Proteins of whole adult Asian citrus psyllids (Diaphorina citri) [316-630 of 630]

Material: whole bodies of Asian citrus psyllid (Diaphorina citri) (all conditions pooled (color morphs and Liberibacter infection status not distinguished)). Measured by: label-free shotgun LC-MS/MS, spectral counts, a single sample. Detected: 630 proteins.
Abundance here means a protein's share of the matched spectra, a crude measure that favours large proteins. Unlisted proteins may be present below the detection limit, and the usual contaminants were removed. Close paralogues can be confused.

LOC113468189 (Uncharacterized protein LOC113468189): 480 ppm; LOC103517768 (Uncharacterized protein LOC103517768): 480 ppm; LOC103523602 (NADH dehydrogenase [ubiquinone] 1 alpha subcomplex subunit 9, mitochondrial): 480 ppm; LOC103514623 (Uncharacterized protein LOC103514623): 480 ppm; LOC103511783 (Very long-chain specific acyl-CoA dehydrogenase, mitochondrial): 480 ppm; LOC103505149 (Uncharacterized protein LOC103505149 isoform X3): 480 ppm; LOC103518597 (Alpha-crystallin B chain): 480 ppm; LOC103510885 (Heat shock 70 kDa protein 4): 480 ppm; LOC103511878 (40S ribosomal protein S12): 480 ppm; LOC103508277 (Heat shock 70 kDa protein cognate 4-like isoform X1): 480 ppm; LOC103507255 (Wiskott-Aldrich syndrome protein family member 2): 480 ppm; LOC103506757 (Maternal protein exuperantia): 480 ppm.
LOC108251815 (Dihydrolipoamide acetyltransferase component of pyruvate dehydrogenase complex): 480 ppm; LOC103510840 (Prohibitin): 480 ppm; LOC103515599 (eEF-1B gamma): 480 ppm; LOC103509270 (NADH dehydrogenase [ubiquinone] flavoprotein 1, mitochondrial-like): 480 ppm; LOC103518733 (Transitional endoplasmic reticulum ATPase TER94-like): 480 ppm; LOC103520858 (Uncharacterized protein LOC103520858): 480 ppm; LOC103523696 (C3 and PZP-like alpha-2-macroglobulin domain-containing protein 8 isoform X1): 480 ppm; LOC103523873 (Vitellogenin-1-like): 440 ppm; LOC103505471 (Heterogeneous nuclear ribonucleoprotein 87F-like): 440 ppm; LOC103511645 (L-dopachrome isomerase): 440 ppm; LOC103512170 (Endocuticle structural glycoprotein SgAbd-2-like isoform X1): 440 ppm; LOC103519906 (Ornithine aminotransferase): 440 ppm.
LOC103523903 (Uncharacterized protein LOC103523903): 440 ppm; LOC103524841 (40S ribosomal protein S21): 440 ppm; LOC103517636 (Estrogen sulfotransferase-like): 440 ppm; LOC103507789 (Sodium/potassium-transporting ATPase subunit alpha): 440 ppm; LOC103510651 (Calmodulin-alpha): 440 ppm; LOC103513298 (Phosphate carrier protein, mitochondrial): 440 ppm; LOC103511242 (c-Myc-binding protein homolog): 440 ppm; LOC103511856 (Probable pyruvate dehydrogenase E1 component subunit alpha, mitochondrial): 440 ppm; LOC103519424 (Cuticle protein 7-like): 440 ppm; LOC103520693 (Sorbitol dehydrogenase): 440 ppm; LOC103505939 (protein-L-isoaspartate(D-aspartate) O-methyltransferase): 440 ppm; LOC103505079 (Cytochrome P450 6a2): 400 ppm.
LOC103518836 (Death-associated protein 1): 400 ppm; LOC103517987 (Cystatin-C-like isoform X1): 400 ppm; LOC103509941 (Cytochrome c oxidase subunit 6A1, mitochondrial-like isoform X2): 400 ppm; LOC103507681 (Chorion class high-cysteine HCB protein 13-like): 400 ppm; LOC103507363 (Transcription factor BTF3): 400 ppm; LOC108252177 (Uncharacterized protein LOC108252177): 400 ppm; LOC103505438 (Probable enoyl-CoA hydratase, mitochondrial): 400 ppm; LOC103506970 (Small ribosomal subunit protein eS6): 400 ppm; LOC113467293 (Succinyl-CoA:3-ketoacid-coenzyme A transferase): 400 ppm; LOC103513610 (Small ribosomal subunit protein uS10): 400 ppm; LOC103505969 (Annexin): 400 ppm; LOC103518077 (Lachesin): 400 ppm.
LOC103524757 (Adhesive plaque matrix protein-like): 400 ppm; LOC103517453 (Enoyl-CoA delta isomerase 1, mitochondrial-like): 400 ppm; LOC103510414 (Laminin subunit beta-1-like isoform X3): 400 ppm; LOC103509607 (Probable methylmalonate-semialdehyde/malonate-semialdehyde dehydrogenase [acylating], mitochondrial): 400 ppm; LOC103513825 (Uncharacterized protein LOC103513825 isoform X1): 400 ppm; LOC103524575 (Cytochrome b5): 400 ppm; LOC103510529 (titin-like): 400 ppm; LOC103510466 (Flocculation protein FLO11-like): 400 ppm; LOC103510157 (Small ribosomal subunit protein uS5): 400 ppm; LOC103506519 (Uncharacterized protein LOC103506519): 400 ppm; LOC103516542 (UTP--glucose-1-phosphate uridylyltransferase): 400 ppm; LOC103521674 (Uncharacterized protein LOC103521674): 360 ppm.
LOC103515883 (Guanine nucleotide-binding protein G(I)/G(S)/G(T) subunit beta-1 isoform X1): 360 ppm; LOC103507470 (Protein hu-li tai shao): 360 ppm; LOC113465284 (4-aminobutyrate aminotransferase, mitochondrial-like): 360 ppm; LOC103519094 (Moesin/ezrin/radixin homolog 1): 360 ppm; LOC103517007 (NADH dehydrogenase [ubiquinone] 1 alpha subcomplex subunit 10, mitochondrial): 360 ppm; LOC103508930 (Polyadenylate-binding protein 1-B-like): 360 ppm; LOC103512510 (Small ribosomal subunit protein uS13): 360 ppm; LOC103516517 (Cytochrome c oxidase subunit 6C): 360 ppm; LOC103512367 (Tubulin alpha chain): 360 ppm; LOC103514840 (Hydroxysteroid dehydrogenase-like protein 2): 360 ppm; Q0PXX8 (Small ribosomal subunit protein uS2): 360 ppm; LOC103511085 (Large ribosomal subunit protein uL18): 360 ppm.
LOC103513943 (NADP-dependent malic enzyme-like): 360 ppm; LOC103515273 (Uncharacterized protein LOC103515273 isoform X1): 360 ppm; LOC103517602 (NADH dehydrogenase [ubiquinone] 1 beta subcomplex subunit 9): 360 ppm; LOC103512568 (Probable hydroxyacid-oxoacid transhydrogenase, mitochondrial): 360 ppm; LOC103511660 (Actin-interacting protein 1): 360 ppm; Q0PXZ1 (Putative mitochondrial NADH dehydrogenase (Ubiquinone) 1 alpha subcomplex): 360 ppm; LOC103508417 (Flavin reductase (NADPH)): 360 ppm; Q0PXY4 (40S ribosomal protein S15): 360 ppm; LOC103523837 (Vitellogenin-like): 320 ppm; LOC103512907 (Alpha-1,4 glucan phosphorylase): 320 ppm; LOC103517026 (Fatty acid synthase-like): 320 ppm; LOC113466482 (Small ribosomal subunit protein eS6): 320 ppm.
LOC103520198 (DNA-directed RNA polymerase II subunit RPB1-like): 320 ppm; LOC103515421 (Ervatamin-C-like): 320 ppm; LOC103513573 (Small ribosomal subunit protein eS28): 320 ppm; LOC108252678 (Nucleolin-like): 320 ppm; LOC103523745 (Ribosomal protein L19): 320 ppm; LOC103505664 (Medium-chain specific acyl-CoA dehydrogenase, mitochondrial): 320 ppm; LOC103510846 (complement component 1 Q subcomponent-binding protein, mitochondrial): 320 ppm; LOC103524884 (Aldose reductase isoform X1): 320 ppm; LOC103522103 (Uncharacterized protein LOC103522103): 320 ppm; LOC103521595 (Predicted GPI-anchored protein 58): 320 ppm; LOC103509921 (Histone H1-III isoform X1): 320 ppm; LOC103506722 (Cysteine protease XCP1): 320 ppm.
LOC103506518 (Uncharacterized protein LOC103506518): 320 ppm; LOC113467487 (Uncharacterized protein LOC113467487): 320 ppm; LOC103515989 (Large ribosomal subunit protein eL33): 320 ppm; LOC103523062 (DNA-directed RNA polymerase II subunit RPB1-like): 320 ppm; LOC103505476 (Stress-induced-phosphoprotein 1): 280 ppm; LOC103518590 (Uncharacterized protein ZC21.3-like): 280 ppm; LOC103513734 (Protein obstructor-E): 280 ppm; LOC103513438 (Eukaryotic translation initiation factor 2 subunit 3-like): 280 ppm; LOC103507072 (Inter-alpha-trypsin inhibitor heavy chain H3-like): 280 ppm; LOC103519524 (Large ribosomal subunit protein uL15): 280 ppm; LOC113467713 (Phosphoglycerate mutase 1-like): 280 ppm; LOC103523760 (Titin): 280 ppm.
LOC103508369 (Proteasome subunit alpha type): 280 ppm; LOC103508305 (15-hydroxyprostaglandin dehydrogenase): 280 ppm; LOC103510550 (40S ribosomal protein S27): 280 ppm; LOC103522054 (NADH dehydrogenase [ubiquinone] flavoprotein 2, mitochondrial): 280 ppm; LOC103516307 (Probable ATP-dependent RNA helicase ddx17): 280 ppm; LOC103515258 (CLIP domain-containing serine protease 2-like isoform X1): 280 ppm; LOC103511844 (Uncharacterized protein PFB0145c-like): 280 ppm; LOC103508584 (laminin subunit gamma-1): 280 ppm; LOC103524745 (Carboxypeptidase Q): 280 ppm; LOC103518366 (NADH dehydrogenase [ubiquinone] 1 alpha subcomplex subunit 2): 280 ppm; LOC103516063 (Serine/threonine-protein phosphatase 2A 65 kDa regulatory subunit A alpha isoform): 280 ppm; LOC103514025 (Cuticle protein 12.5-like isoform X1): 280 ppm.
LOC103510243 (ADP/ATP translocase): 280 ppm; LOC103518883 (Electron transfer flavoprotein subunit beta): 280 ppm; LOC103516265 (alkaline phosphatase): 280 ppm; LOC103524609 (cystathionine gamma-lyase): 280 ppm; LOC108252120 (Electron transfer flavoprotein-ubiquinone oxidoreductase): 280 ppm; LOC103512116 (Aminopeptidase W07G4.4): 280 ppm; LOC103516499 (Neurofilament heavy polypeptide): 280 ppm; LOC103519188 (Coronin): 280 ppm; LOC103524935 (Uncharacterized protein LOC103524935 isoform X1): 280 ppm; LOC103521012 (Disorganized muscle protein 1-like): 280 ppm; LOC108253070 (homeobox protein 2-like): 280 ppm; LOC103508123 (Lysosomal aspartic protease-like): 280 ppm.
LOC103509255 (Translationally-controlled tumor protein homolog): 240 ppm; A0A1S3DDR6 (14-3-3 protein zeta-like): 240 ppm; LOC103509632 (non-specific serine/threonine protein kinase): 240 ppm; LOC103511363 (Protein obstructor-E-like): 240 ppm; LOC103511096 (Nidogen-2): 240 ppm; LOC103512639 (Probable elongation factor 1-delta): 240 ppm; LOC103508562 (Transforming growth factor-beta-induced protein ig-h3-like): 240 ppm; LOC103507921 (Uncharacterized protein LOC103507921 isoform X2): 240 ppm; LOC103506377 (Small ribosomal subunit protein uS9): 240 ppm; LOC103506565 (Fruit bromelain-like): 240 ppm; LOC103505826 (Vitellogenin receptor-like): 240 ppm; LOC103507249 (Transketolase-like protein 2): 240 ppm.
LOC103524819 (Proteoglycan 4): 240 ppm; cox2 (Cytochrome c oxidase subunit 2): 240 ppm; LOC103523463 (V-type proton ATPase subunit E-like): 240 ppm; LOC103513427 (NADH dehydrogenase [ubiquinone] iron-sulfur protein 6, mitochondrial-like): 240 ppm; LOC103510441 (Uncharacterized protein LOC103510441 isoform X1): 240 ppm; LOC103509465 (Proliferation-associated protein 2G4): 240 ppm; LOC103508275 (Cathepsin B-like cysteine proteinase 4): 240 ppm; LOC103507227 (Proteasome subunit beta): 240 ppm; LOC103515419 (Glucose-6-phosphate 1-dehydrogenase): 240 ppm; LOC103516404 (collagen alpha-5(IV) chain): 240 ppm; LOC103518894 (Neurogenic locus Notch protein): 240 ppm; LOC103506324 (Ubiquilin-like protein): 240 ppm.
Q0PWV9 (Ribosomal protein S3a-like protein): 240 ppm; LOC103512844 (Neuropeptide-like protein 31): 240 ppm; LOC103512901 (Alpha-1,4 glucan phosphorylase): 240 ppm; LOC103515362 (Uncharacterized protein LOC103515362): 240 ppm; LOC103515678 (Carboxypeptidase): 240 ppm; LOC103517804 (Ferritin): 240 ppm; LOC103509189 (Cysteine proteinase CG12163): 240 ppm; LOC113469200 (Uncharacterized protein LOC113469200): 240 ppm; CSP8 (Chemosensory protein 8): 240 ppm; LOC103516117 (Galactokinase-like): 240 ppm; LOC103522502 (Peptidyl-prolyl cis-trans isomerase): 240 ppm; LOC103523358 (Uncharacterized protein MAL13P1.336-like): 240 ppm.
CSP10 (Chemosensory protein 10): 240 ppm; Q0PWV7 (40S ribosomal protein S3): 240 ppm; LOC103522681 (60S ribosomal protein L26): 240 ppm; LOC103506223 (Thioredoxin, mitochondrial-like): 200 ppm; LOC103519093 (Moesin/ezrin/radixin homolog 1): 200 ppm; LOC103522187 (Uncharacterized protein LOC103522187 isoform X1): 200 ppm; LOC103507066 (Uncharacterized protein LOC103507066 isoform X1): 200 ppm; LOC108253140 (Uncharacterized protein LOC108253140): 200 ppm; Q0PXZ4 (Small ribosomal subunit protein eS17): 200 ppm; LOC103518561 (Ribosomal protein L15): 200 ppm; LOC103515015 (Small ribosomal subunit protein eS1): 200 ppm; LOC103515108 (Membrane alanyl aminopeptidase-like): 200 ppm.
LOC103510041 (RNA helicase): 200 ppm; LOC103510935 (spectrin beta chain, non-erythrocytic 1-like): 200 ppm; LOC103509809 (Uncharacterized protein LOC103509809): 200 ppm; LOC103509655 (Transmembrane protein 214-B): 200 ppm; LOC113465309 (Uncharacterized protein LOC113465309): 200 ppm; LOC108253294 (peroxisomal multifunctional enzyme type 2): 200 ppm; LOC103511148 (NADH dehydrogenase [ubiquinone] iron-sulfur protein 7, mitochondrial-like): 200 ppm; LOC103508449 (Uncharacterized protein LOC103508449): 200 ppm; LOC103524688 (Elongation factor Ts, mitochondrial): 200 ppm; LOC103523842 (Methanethiol oxidase-like): 200 ppm; LOC103522928 (Uncharacterized protein LOC103522928): 200 ppm; LOC108252441 (Chitinase-like protein Idgf2): 200 ppm.
LOC103519408 (Peptide-methionine (R)-S-oxide reductase): 200 ppm; LOC103518075 (NADH dehydrogenase [ubiquinone] 1 beta subcomplex subunit 8, mitochondrial-like): 200 ppm; LOC103517436 (TPPP family protein CG45057): 200 ppm; LOC103514700 (Protein LSM14 homolog A): 200 ppm; LOC103513571 (Uncharacterized protein LOC103513571): 200 ppm; LOC103508946 (Uncharacterized protein LOC103508946 isoform X1): 200 ppm; LOC108252555 (Uncharacterized protein LOC108252555): 200 ppm; LOC103505993 (Ankyrin-3-like): 200 ppm; LOC103522355 (Carboxylic ester hydrolase): 200 ppm; LOC103520387 (Aspartate aminotransferase, mitochondrial): 200 ppm; LOC103522088 (Transitional endoplasmic reticulum ATPase-like): 200 ppm; LOC103507544 (Lachesin-like): 200 ppm.
LOC103508849 (Eukaryotic translation initiation factor 5A): 200 ppm; LOC103509130 (Acidic leucine-rich nuclear phosphoprotein 32 family member A-like): 200 ppm; LOC103507710 (Annexin): 200 ppm; LOC103512380 (microsomal epoxide hydrolase): 200 ppm; LOC108253865 (Acyl-CoA-binding protein homolog 1 isoform X1): 200 ppm; LOC103507028 (NADH dehydrogenase [ubiquinone] iron-sulfur protein 4, mitochondrial): 200 ppm; LOC103511564 (Pyridoxal kinase): 200 ppm; LOC103513597 (Alcohol dehydrogenase): 200 ppm; LOC103516182 (Laminin subunit alpha): 200 ppm; LOC103515830 (Staphylococcal nuclease domain-containing protein 1-like): 200 ppm; LOC103515963 (Large ribosomal subunit protein uL14): 200 ppm; LOC103524257 (Complex I-49kD): 200 ppm.
RpL18 (Large ribosomal subunit protein eL18): 200 ppm; LOC103516773 (Neprilysin-2-like): 200 ppm; Q0PWV8 (Ribosomal protein S4-like protein): 200 ppm; LOC103510580 (Glycine--tRNA ligase): 160 ppm; LOC103507657 (Y-box-binding protein 3): 160 ppm; LOC103513269 (Nucleoplasmin-like protein ANO39 isoform X1): 160 ppm; LOC103515306 (Large ribosomal subunit protein uL11): 160 ppm; LOC103520276 (Alpha,alpha-trehalose-phosphate synthase): 160 ppm; LOC108254378 (NADH-ubiquinone oxidoreductase 75 kDa subunit, mitochondrial-like isoform X1): 160 ppm; LOC103506211 (Cathepsin F-like): 160 ppm; LOC103524980 (Proteoglycan 4-like): 160 ppm; LOC103506436 (Kunitz-type serine protease inhibitor As-fr-19-like): 160 ppm.
LOC103507090 (Myb-like protein X isoform X1): 160 ppm; LOC108252490 (Elongation factor Tu, mitochondrial-like): 160 ppm; LOC103508076 (ribose-phosphate diphosphokinase): 160 ppm; LOC103510911 (kynurenine--oxoglutarate transaminase): 160 ppm; LOC103509514 (Titin homolog): 160 ppm; LOC103513983 (Uncharacterized protein LOC103513983): 160 ppm; LOC103514540 (Nucleolin): 160 ppm; LOC103515124 (Sodium/potassium-transporting ATPase subunit beta-2-like): 160 ppm; LOC103510417 (60S ribosomal protein L32): 160 ppm; LOC103520809 (Uncharacterized protein LOC103520809): 160 ppm; LOC103519402 (Pyrroline-5-carboxylate reductase 1, mitochondrial-like isoform X1): 160 ppm; LOC103505114 (NSFL1 cofactor p47-like): 160 ppm.
LOC103517538 (signaling mucin HKR1-like): 160 ppm; LOC108253680 (Golgi-associated plant pathogenesis-related protein 1-like): 160 ppm; LOC103515997 (26S proteasome regulatory subunit 6B): 160 ppm; LOC103512928 (TOM1-like protein 2 isoform X1): 160 ppm; LOC103512899 (Far upstream element-binding protein 2-like): 160 ppm; LOC108251997 (Alpha,alpha-trehalose-phosphate synthase): 160 ppm; LOC113467337 (Small ubiquitin-related modifier): 160 ppm; LOC103524432 (UMP-CMP kinase): 160 ppm; LOC103507316 (Charged multivesicular body protein 4c isoform X1): 160 ppm; LOC103523428 (Hypoxia up-regulated protein 1): 160 ppm; EST-2 (Carboxylic ester hydrolase): 160 ppm; LOC103520353 (Galactose-1-phosphate uridylyltransferase): 160 ppm.
LOC103507246 (Na(+)/H(+) exchange regulatory cofactor NHE-RF1): 160 ppm; LOC103524149 (Proteasome subunit alpha type): 160 ppm; LOC103524993 (E1 ubiquitin-activating enzyme): 160 ppm; LOC103509745 (Tubulin beta-1 chain-like): 160 ppm; LOC103513507 (Vitellogenin-A1-like): 160 ppm; LOC103514852 (Succinyl-CoA synthetase beta chain): 160 ppm; LOC103506676 (Uncharacterized protein LOC103506676): 160 ppm; LOC103506723 (Cysteine proteinase COT44-like): 160 ppm; LOC103506440 (Papilin): 160 ppm; LOC103507520 (Probable 4-aminobutyrate aminotransferase, mitochondrial): 160 ppm; LOC103510951 (Large ribosomal subunit protein uL29): 160 ppm; LOC103508051 (protein-L-isoaspartate(D-aspartate) O-methyltransferase): 160 ppm.
LOC103522158 (Thioredoxin reductase 1, mitochondrial-like): 160 ppm; LOC103518002 (Uncharacterized protein LOC103518002): 160 ppm; LOC103517369 (Cytosolic non-specific dipeptidase): 160 ppm; LOC103517990 (Rab GDP dissociation inhibitor): 160 ppm; LOC103510692 (protein-L-isoaspartate(D-aspartate) O-methyltransferase): 160 ppm; LOC103510440 (Ctenidin-1-like isoform X1): 160 ppm; LOC103509948 (Regucalcin-like): 160 ppm; LOC103508170 (Activating signal cointegrator 1 complex subunit 2 homolog): 160 ppm; LOC103523114 (Uncharacterized protein LOC103523114): 160 ppm; LOC113466820 (Uncharacterized protein LOC113466820): 120 ppm; LOC103514298 (S-antigen protein-like): 120 ppm; LOC103506485 (Talin-1 isoform X3): 120 ppm.
LOC108252409 (Malate dehydrogenase, cytoplasmic): 120 ppm; LOC103511826 (Uncharacterized protein LOC103511826): 120 ppm; LOC103509790 (Uncharacterized protein LOC103509790): 120 ppm; LOC103512118 (Aminopeptidase W07G4.4): 120 ppm; LOC103510023 (Purine nucleoside phosphorylase): 120 ppm; LOC103514197 (Titin homolog): 120 ppm; LOC103516226 (Zinc finger RNA-binding protein): 120 ppm; LOC103512548 (Serine/threonine-protein phosphatase): 120 ppm; LOC103514699 (Fatty acyl-CoA reductase): 120 ppm; LOC103518185 (Clathrin heavy chain-like): 120 ppm; LOC103515877 (Uncharacterized protein LOC103515877): 120 ppm; LOC103516513 (6-phosphofructokinase): 120 ppm.
LOC103519064 (Zinc finger protein 260-like): 120 ppm; LOC103519175 (NSFL1 cofactor p47): 120 ppm; LOC103520155 (Neuroglian): 120 ppm; LOC103512748 (Phosphatidylinositol transfer protein alpha isoform): 120 ppm; LOC103514459 (Synapse-associated protein of 47 kDa-like isoform X1): 120 ppm; LOC103508654 (Microtubule-associated protein Jupiter-like isoform X1): 120 ppm; LOC108252709 (Uncharacterized protein LOC108252709 isoform X1): 120 ppm; LOC103508820 (Defense protein Hdd11): 120 ppm; LOC103512015 (Adenosylhomocysteinase): 120 ppm; LOC103512304 (Proteasome subunit alpha type): 120 ppm; LOC103507800 (Transferrin): 120 ppm; LOC103516544 (UTP--glucose-1-phosphate uridylyltransferase-like): 120 ppm.
LOC103506532 (Protein obstructor-E): 120 ppm; LOC103506617 (Uncharacterized protein LOC103506617): 120 ppm; LOC103507510 (STI1 domain-containing protein): 120 ppm; LOC103508494 (Large ribosomal subunit protein eL14): 120 ppm; LOC103509200 (60S ribosomal protein L7a): 120 ppm; LOC103510432 (Uncharacterized protein LOC103510432 isoform X1): 120 ppm; LOC103513094 (Proteasome subunit beta): 120 ppm; LOC103514940 (Adenylate kinase-like): 120 ppm; LOC103515448 (Uncharacterized protein LOC103515448): 120 ppm; LOC103515954 (V-type proton ATPase subunit G): 120 ppm; LOC103516511 (6-phosphofructokinase): 120 ppm; LOC103519608 (Beta-galactosidase): 120 ppm.
LOC103523093 (26S proteasome regulatory subunit 6A-B): 120 ppm; LOC103505680 (Ubiquitin-conjugating enzyme E2-18 kDa): 120 ppm; LOC103523834 (Adenylyl cyclase-associated protein 1): 120 ppm.